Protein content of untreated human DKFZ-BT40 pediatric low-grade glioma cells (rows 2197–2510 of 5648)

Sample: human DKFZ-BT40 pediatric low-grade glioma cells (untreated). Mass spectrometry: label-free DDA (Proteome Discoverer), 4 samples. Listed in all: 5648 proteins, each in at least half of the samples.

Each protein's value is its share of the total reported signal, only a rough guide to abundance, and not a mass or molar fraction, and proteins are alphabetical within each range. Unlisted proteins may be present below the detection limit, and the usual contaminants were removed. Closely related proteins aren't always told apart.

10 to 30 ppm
Gene	Accession	Protein name
AASS	Q9UDR5	Alpha-aminoadipic semialdehyde synthase, mitochondrial
ABCC1	P33527	Multidrug resistance-associated protein 1
ABHD12	Q8N2K0	Lysophosphatidylserine lipase ABHD12
ABHD14B	Q96IU4	Putative protein-lysine deacylase ABHD14B
ABR	Q12979	Active breakpoint cluster region-related protein
ACBD5	Q5T8D3	Acyl-CoA-binding domain-containing protein 5
ADGRL4	Q9HBW9	Adhesion G protein-coupled receptor L4
ADI1	Q9BV57	Acireductone dioxygenase
ADPRS	Q9NX46	ADP-ribosylhydrolase ARH3
ADSL	P30566	Adenylosuccinate lyase
AFAP1	Q8N556	Actin filament-associated protein 1
AHCYL1	O43865	S-adenosylhomocysteine hydrolase-like protein 1
ALDH16A1	Q8IZ83	Aldehyde dehydrogenase family 16 member A1
ALDH3A2	P51648	Aldehyde dehydrogenase family 3 member A2
ANAPC7	Q9UJX3	Anaphase-promoting complex subunit 7
ARHGAP18	Q8N392	Rho GTPase-activating protein 18
ARHGEF1	Q92888	Rho guanine nucleotide exchange factor 1
ARHGEF40	Q8TER5	Rho guanine nucleotide exchange factor 40
ARL3	P36405	ADP-ribosylation factor-like protein 3
ATM	Q13315	Serine-protein kinase ATM
ATP6V0D1	P61421	V-type proton ATPase subunit d 1
ATP6V1C1	P21283	V-type proton ATPase subunit C 1
BACC1	Q8IXM2	BPTF-associated chromatin complex component 1
BCAM	P50895	Basal cell adhesion molecule
BCAS2	O75934	Pre-mRNA-splicing factor SPF27
BCCIP	Q9P287	BRCA2 and CDKN1A-interacting protein
BCKDHA	P12694	2-oxoisovalerate dehydrogenase subunit alpha, mitochondrial
BLTP1	Q2LD37	Bridge-like lipid transfer protein family member 1
BPNT1	O95861	3'(2'),5'-bisphosphate nucleotidase 1
BSN	Q9UPA5	Protein bassoon
BYSL	Q13895	Bystin
C9orf78	Q9NZ63	Splicing factor C9orf78
CAMK1D	Q8IU85	Calcium/calmodulin-dependent protein kinase type 1D
CARHSP1	Q9Y2V2	Calcium-regulated heat-stable protein 1
CARS2	Q9HA77	Probable cysteine--tRNA ligase, mitochondrial
CASP3	P42574	Caspase-3
CBL	P22681	E3 ubiquitin-protein ligase CBL
CD81	P60033	CD81 antigen
CDK17	Q00537	Cyclin-dependent kinase 17
CDKN1A	P38936	Cyclin-dependent kinase inhibitor 1
CHMP5	Q9NZZ3	Charged multivesicular body protein 5
CHP1	Q99653	Calcineurin B homologous protein 1
CHTOP	Q9Y3Y2	Chromatin target of PRMT1 protein
CLPTM1	O96005	Putative lipid scramblase CLPTM1
CLPX	O76031	ATP-dependent clpX-like chaperone, mitochondrial
CLTB	P09497	Clathrin light chain B
CNPY3	Q9BT09	Protein canopy homolog 3
COA6	Q5JTJ3	Cytochrome c oxidase assembly factor 6 homolog
COL5A2	P05997	Collagen alpha-2(V) chain
COPS3	Q9UNS2	COP9 signalosome complex subunit 3
COX17	Q14061	Cytochrome c oxidase copper chaperone
COX7A2L	O14548	Cytochrome c oxidase subunit 7A2-like, mitochondrial
CPNE2	Q96FN4	Copine-2
CPPED1	Q9BRF8	Serine/threonine-protein phosphatase CPPED1
CPS1	P31327	Carbamoyl-phosphate synthase [ammonia], mitochondrial
CPSF2	Q9P2I0	Cleavage and polyadenylation specificity factor subunit 2
CPSF3	Q9UKF6	Cleavage and polyadenylation specificity factor subunit 3
CRAT	P43155	Carnitine O-acetyltransferase
CUL2	Q13617	Cullin-2
CUL3	Q13618	Cullin-3
CWF19L1	Q69YN2	CWF19-like protein 1
CYB5A	P00167	Cytochrome b5
CYB5R1	Q9UHQ9	NADH-cytochrome b5 reductase 1
CYRIB	Q9NUQ9	CYFIP-related Rac1 interactor B
DCBLD2	Q96PD2	Discoidin, CUB and LCCL domain-containing protein 2
DCTN4	Q9UJW0	Dynactin subunit 4
DDX27	Q96GQ7	Probable ATP-dependent RNA helicase DDX27
DDX47	Q9H0S4	Probable ATP-dependent RNA helicase DDX47
DNAJA3	Q96EY1	DnaJ homolog subfamily A member 3, mitochondrial
DNAJC7	Q99615	DnaJ homolog subfamily C member 7
DTX3L	Q8TDB6	E3 ubiquitin-protein ligase DTX3L
DYNLT3	P51808	Dynein light chain Tctex-type 3
EDEM3	Q9BZQ6	ER degradation-enhancing alpha-mannosidase-like protein 3
EGFR	P00533	Epidermal growth factor receptor
EIF2B1	Q14232	Translation initiation factor eIF2B subunit alpha
EIF2B3	Q9NR50	Translation initiation factor eIF2B subunit gamma
EIF2B5	Q13144	Translation initiation factor eIF2B subunit epsilon
ELAC2	Q9BQ52	Zinc phosphodiesterase ELAC protein 2
ELOVL1	Q9BW60	Very long chain fatty acid elongase 1
ENSEMBL:ENSBTAP00000018229	ENSEMBL:ENSBTAP00000018229	(Bos taurus) 54 kDa protein
ERRFI1	Q9UJM3	ERBB receptor feedback inhibitor 1
EXOC1	Q9NV70	Exocyst complex component 1
EXOSC10	Q01780	Exosome complex component 10
EXOSC8	Q96B26	Exosome complex component RRP43
FAM162A	Q96A26	Protein FAM162A
FAM50A	Q14320	Protein FAM50A
FAM98A	Q8NCA5	Protein FAM98A
FAP	Q12884	Prolyl endopeptidase FAP
FASTKD2	Q9NYY8	FAST kinase domain-containing protein 2, mitochondrial
FBXO22	Q8NEZ5	F-box only protein 22
FIS1	Q9Y3D6	Mitochondrial fission 1 protein
FMNL2	Q96PY5	Formin-like protein 2
FNDC3A	Q9Y2H6	Fibronectin type-III domain-containing protein 3A
FRYL	O94915	Protein furry homolog-like
FTO	Q9C0B1	Alpha-ketoglutarate-dependent dioxygenase FTO
FUCA2	Q9BTY2	Plasma alpha-L-fucosidase
FUT8	Q9BYC5	Alpha-(1,6)-fucosyltransferase
GAP43	P17677	Neuromodulin
GAR1	Q9NY12	H/ACA ribonucleoprotein complex subunit 1
GATAD2A	Q86YP4	Transcriptional repressor p66-alpha
GCDH	Q92947	Glutaryl-CoA dehydrogenase, mitochondrial
GCSH	P23434	Glycine cleavage system H protein, mitochondrial
GFUS	Q13630	GDP-L-fucose synthase
GLDC	P23378	Glycine dehydrogenase (decarboxylating), mitochondrial
GNE	Q9Y223	Bifunctional UDP-N-acetylglucosamine 2-epimerase/N-acetylmannosamine kinase
GOLGA2	Q08379	Golgin subfamily A member 2
GPKOW	Q92917	G-patch domain and KOW motifs-containing protein
GRWD1	Q9BQ67	Glutamate-rich WD repeat-containing protein 1
GTF2F2	P13984	General transcription factor IIF subunit 2
GTF3C3	Q9Y5Q9	General transcription factor 3C polypeptide 3
GTF3C4	Q9UKN8	General transcription factor 3C polypeptide 4
H2AC20	Q16777	Histone H2A type 2-C
HERC4	Q5GLZ8	Probable E3 ubiquitin-protein ligase HERC4
HIP1R	O75146	Huntingtin-interacting protein 1-related protein
HMGN1	P05114	Non-histone chromosomal protein HMG-14
HOOK3	Q86VS8	Protein Hook homolog 3
HSD17B12	Q53GQ0	Very-long-chain 3-oxoacyl-CoA reductase
HTATSF1	O43719	17S U2 SnRNP complex component HTATSF1
IFT27	Q9BW83	Intraflagellar transport protein 27 homolog
IGFBP7	Q16270	Insulin-like growth factor-binding protein 7
IL1B	P01584	Interleukin-1 beta
INTS3	Q68E01	Integrator complex subunit 3
ISOC2	Q96AB3	Isochorismatase domain-containing protein 2
ITGA1	P56199	Integrin alpha-1
ITGB3	P05106	Integrin beta-3
JAM3	Q9BX67	Junctional adhesion molecule C
JUNB	P17275	Transcription factor JunB
KDR	P35968	Vascular endothelial growth factor receptor 2
KIRREL1	Q96J84	Kin of IRRE-like protein 1
L3HYPDH	Q96EM0	Trans-3-hydroxy-L-proline dehydratase
LAMTOR1	Q6IAA8	Ragulator complex protein LAMTOR1
LAMTOR3	Q9UHA4	Ragulator complex protein LAMTOR3
LARP7	Q4G0J3	La-related protein 7
LARS2	Q15031	Leucine--tRNA ligase, mitochondrial
LDLR	P01130	Low-density lipoprotein receptor
LENG9	Q96B70	Leukocyte receptor cluster member 9
LGALS8	O00214	Galectin-8
LIMD1	Q9UGP4	LIM domain-containing protein 1
LMO7	Q8WWI1	LIM domain only protein 7
LOX	P28300	Protein-lysine 6-oxidase
LSM5	Q9Y4Y9	U6 snRNA-associated Sm-like protein LSm5
M6PR	P20645	Cation-dependent mannose-6-phosphate receptor
MACROD1	Q9BQ69	ADP-ribose glycohydrolase MACROD1
MAD1L1	Q9Y6D9	Mitotic spindle assembly checkpoint protein MAD1
MAGT1	Q9H0U3	Dolichyl-diphosphooligosaccharide--protein glycosyltransferase subunit MAGT1
MAN2A1	Q16706	Alpha-mannosidase 2
MAP3K20	Q9NYL2	Mitogen-activated protein kinase kinase kinase 20
MCCC2	Q9HCC0	Methylcrotonoyl-CoA carboxylase beta chain, mitochondrial
MCRIP1	C9JLW8	Mapk-regulated corepressor-interacting protein 1
MCU	Q8NE86	Calcium uniporter protein, mitochondrial
MDC1	Q14676	Mediator of DNA damage checkpoint protein 1
MFAP1	P55081	Microfibrillar-associated protein 1
MFF	Q9GZY8	Mitochondrial fission factor
MIX23	Q4VC31	Protein MIX23
MMAB	Q96EY8	Corrinoid adenosyltransferase MMAB
MOB1B	Q7L9L4	MOB kinase activator 1B
MPRIP	Q6WCQ1	Myosin phosphatase Rho-interacting protein
MRPL1	Q9BYD6	Large ribosomal subunit protein uL1m
MRPL19	P49406	Large ribosomal subunit protein bL19m
MRPL45	Q9BRJ2	Large ribosomal subunit protein mL45
MRPL49	Q13405	Large ribosomal subunit protein mL49
MRPL50	Q8N5N7	Large ribosomal subunit protein mL50
MRPL53	Q96EL3	Large ribosomal subunit protein mL53
MRPS18B	Q9Y676	Small ribosomal subunit protein mS40
MTX1	Q13505	Metaxin-1
MUC16	Q8WXI7	Mucin-16
MYO10	Q9HD67	Unconventional myosin-X
MYO18A	Q92614	Unconventional myosin-XVIIIa
NBN	O60934	Nibrin
NDE1	Q9NXR1	Nuclear distribution protein nudE homolog 1
NDRG3	Q9UGV2	Protein NDRG3
NDUFA6	P56556	NADH dehydrogenase [ubiquinone] 1 alpha subcomplex subunit 6
NDUFB3	O43676	NADH dehydrogenase [ubiquinone] 1 beta subcomplex subunit 3
NEDD1	Q8NHV4	Protein NEDD1
NEDD8	Q15843	Ubiquitin-like protein NEDD8
NELFE	P18615	Negative elongation factor E
NENF	Q9UMX5	Neudesin
NHLRC2	Q8NBF2	NHL repeat-containing protein 2
NHP2	Q9NX24	H/ACA ribonucleoprotein complex subunit 2
NIBAN1	Q9BZQ8	Protein Niban 1
NMI	Q13287	N-myc-interactor
NOMO1	Q15155	BOS complex subunit NOMO1
NPC2	P61916	NPC intracellular cholesterol transporter 2
NTMT1	Q9BV86	N-terminal Xaa-Pro-Lys N-methyltransferase 1
NUDT1	P36639	Oxidized purine nucleoside triphosphate hydrolase
NXF1	Q9UBU9	Nuclear RNA export factor 1
OPLAH	O14841	5-oxoprolinase
OSBPL8	Q9BZF1	Oxysterol-binding protein-related protein 8
PARP12	Q9H0J9	Protein mono-ADP-ribosyltransferase PARP12
PARP9	Q8IXQ6	Protein mono-ADP-ribosyltransferase PARP9
PBDC1	Q9BVG4	Protein PBDC1
PBXIP1	Q96AQ6	Pre-B-cell leukemia transcription factor-interacting protein 1
PC	P11498	Pyruvate carboxylase, mitochondrial
PDXDC1	Q6P996	Pyridoxal-dependent decarboxylase domain-containing protein 1
PHF5A	Q7RTV0	PHD finger-like domain-containing protein 5A
PIGK	Q92643	GPI-anchor transamidase
PIN1	Q13526	Peptidyl-prolyl cis-trans isomerase NIMA-interacting 1
PIP4P2	Q8N4L2	Type 2 phosphatidylinositol 4,5-bisphosphate 4-phosphatase
PKN1	Q16512	Serine/threonine-protein kinase N1
PKN2	Q16513	Serine/threonine-protein kinase N2
PLCB3	Q01970	1-phosphatidylinositol 4,5-bisphosphate phosphodiesterase beta-3
PLCD1	P51178	1-phosphatidylinositol 4,5-bisphosphate phosphodiesterase delta-1
PLCG1	P19174	1-phosphatidylinositol 4,5-bisphosphate phosphodiesterase gamma-1
PLD3	Q8IV08	5'-3' exonuclease PLD3
PNISR	Q8TF01	Arginine/serine-rich protein PNISR
POLR1A	O95602	DNA-directed RNA polymerase I subunit RPA1
POLR2H	P52434	DNA-directed RNA polymerases I, II, and III subunit RPABC3
PPIG	Q13427	Peptidyl-prolyl cis-trans isomerase G
PPIL1	Q9Y3C6	Peptidyl-prolyl cis-trans isomerase-like 1
PPP1CC	P36873	Serine/threonine-protein phosphatase PP1-gamma catalytic subunit
PPP4R2	Q9NY27	Serine/threonine-protein phosphatase 4 regulatory subunit 2
PPP5C	P53041	Serine/threonine-protein phosphatase 5
PPP6C	O00743	Serine/threonine-protein phosphatase 6 catalytic subunit
PQBP1	O60828	Polyglutamine-binding protein 1
PRC1	O43663	Protein regulator of cytokinesis 1
PRKAG1	P54619	5'-AMP-activated protein kinase subunit gamma-1
PSMB9	P28065	Proteasome subunit beta type-9
PSMF1	Q92530	Proteasome inhibitor PI31 subunit
PTCD3	Q96EY7	Small ribosomal subunit protein mS39
PTGES	O14684	Prostaglandin E synthase
PUM1	Q14671	Pumilio homolog 1
PUM2	Q8TB72	Pumilio homolog 2
PUS7	Q96PZ0	Pseudouridylate synthase 7 homolog
PXDN	Q92626	Peroxidasin homolog
RAB1A	P62820	Ras-related protein Rab-1A
RAB3GAP1	Q15042	Rab3 GTPase-activating protein catalytic subunit
RBM15	Q96T37	RNA-binding protein 15
RBM26	Q5T8P6	RNA-binding protein 26
RBX1	P62877	E3 ubiquitin-protein ligase RBX1
RFC3	P40938	Replication factor C subunit 3
RFC4	P35249	Replication factor C subunit 4
RFC5	P40937	Replication factor C subunit 5
RFTN1	Q14699	Raftlin
RHOG	P84095	Rho-related GTP-binding protein RhoG
RIC8A	Q9NPQ8	Chaperone Ric-8A
RIDA	P52758	2-iminobutanoate/2-iminopropanoate deaminase
RIPK1	Q13546	Receptor-interacting serine/threonine-protein kinase 1
RNF20	Q5VTR2	E3 ubiquitin-protein ligase BRE1A
RNF40	O75150	E3 ubiquitin-protein ligase BRE1B
RPAP3	Q9H6T3	RNA polymerase II-associated protein 3
RPS4Y1	P22090	Small ribosomal subunit protein eS4, Y isoform 1
RRS1	Q15050	Ribosome biogenesis regulatory protein homolog
RSF1	Q96T23	Remodeling and spacing factor 1
SCAF8	Q9UPN6	SR-related and CTD-associated factor 8
SCAMP4	Q969E2	Secretory carrier-associated membrane protein 4
SCYL1	Q96KG9	N-terminal kinase-like protein
SDHB	P21912	Succinate dehydrogenase [ubiquinone] iron-sulfur subunit, mitochondrial
SEC11A	P67812	Signal peptidase complex catalytic subunit SEC11A
SEC23B	Q15437	Protein transport protein Sec23B
SEC24B	O95487	Protein transport protein Sec24B
SEMA3C	Q99985	Semaphorin-3C
SF3A2	Q15428	Splicing factor 3A subunit 2
SH3D19	Q5HYK7	SH3 domain-containing protein 19
SH3KBP1	Q96B97	SH3 domain-containing kinase-binding protein 1
SLC12A2	P55011	Solute carrier family 12 member 2
SLC12A4	Q9UP95	Solute carrier family 12 member 4
SLC20A1	Q8WUM9	Sodium-dependent phosphate transporter 1
SLC25A20	O43772	Mitochondrial carnitine/acylcarnitine carrier protein
SMPD4	Q9NXE4	Sphingomyelin phosphodiesterase 4
SNRNP27	Q8WVK2	U4/U6.U5 small nuclear ribonucleoprotein 27 kDa protein
SNRPB2	P08579	U2 small nuclear ribonucleoprotein B''
SNRPG	P62308	Small nuclear ribonucleoprotein G
SNX1	Q13596	Sorting nexin-1
SNX12	Q9UMY4	Sorting nexin-12
SPEN	Q96T58	Msx2-interacting protein
SPRYD4	Q8WW59	SPRY domain-containing protein 4
SRA1	Q9HD15	Steroid receptor RNA activator 1
STAM2	O75886	Signal transducing adapter molecule 2
STC1	P52823	Stanniocalcin-1
STEAP2	Q8NFT2	Metalloreductase STEAP2
STRN	O43815	Striatin
STX7	O15400	Syntaxin-7
STXBP1	P61764	Syntaxin-binding protein 1
SUPV3L1	Q8IYB8	ATP-dependent RNA helicase SUPV3L1, mitochondrial
TAP1	Q03518	Antigen peptide transporter 1
TAX1BP3	O14907	Tax1-binding protein 3
TBC1D24	Q9ULP9	TBC1 domain family member 24
THUMPD1	Q9NXG2	THUMP domain-containing protein 1
TJP2	Q9UDY2	Tight junction protein 2
TMEM161A	Q9NX61	Transmembrane protein 161A
TMEM165	Q9HC07	Putative divalent cation/proton antiporter TMEM165
TMEM263	Q8WUH6	Transmembrane protein 263
TMEM30A	Q9NV96	Cell cycle control protein 50A
TMEM87A	Q8NBN3	Transmembrane protein 87A
TMX3	Q96JJ7	Protein disulfide-isomerase TMX3
TOR1A	O14656	Torsin-1A
TOR1AIP2	Q8NFQ8	Torsin-1A-interacting protein 2
TPM1	P09493	Tropomyosin alpha-1 chain
TRIM2	Q9C040	Tripartite motif-containing protein 2
TRIP11	Q15643	Thyroid receptor-interacting protein 11
TRIR	Q9BQ61	Telomerase RNA component interacting RNase
TSR1	Q2NL82	Pre-rRNA-processing protein TSR1 homolog
UBE2A	P49459	Ubiquitin-conjugating enzyme E2 A
UBR5	O95071	E3 ubiquitin-protein ligase UBR5
UBXN4	Q92575	UBX domain-containing protein 4
UQCC2	Q9BRT2	Ubiquinol-cytochrome c reductase complex assembly factor 2
UQCRH	P07919	Cytochrome b-c1 complex subunit 6, mitochondrial
UTP15	Q8TED0	U3 small nucleolar RNA-associated protein 15 homolog
VCAM1	P19320	Vascular cell adhesion protein 1
VPS28	Q9UK41	Vacuolar protein sorting-associated protein 28 homolog
VPS4A	Q9UN37	Vacuolar protein sorting-associated protein 4A
VTA1	Q9NP79	Vacuolar protein sorting-associated protein VTA1 homolog
VWA5A	O00534	von Willebrand factor A domain-containing protein 5A
WASF2	Q9Y6W5	Actin-binding protein WASF2
WASHC5	Q12768	WASH complex subunit 5
WBP11	Q9Y2W2	WW domain-binding protein 11
WDHD1	O75717	WD repeat and HMG-box DNA-binding protein 1
WDR36	Q8NI36	WD repeat-containing protein 36
WDR5	P61964	WD repeat-containing protein 5
WTAP	Q15007	Pre-mRNA-splicing regulator WTAP
YIF1A	O95070	Protein YIF1A
YTHDF3	Q7Z739	YTH domain-containing family protein 3
ZCCHC8	Q6NZY4	Zinc finger CCHC domain-containing protein 8
ZDHHC5	Q9C0B5	Palmitoyltransferase ZDHHC5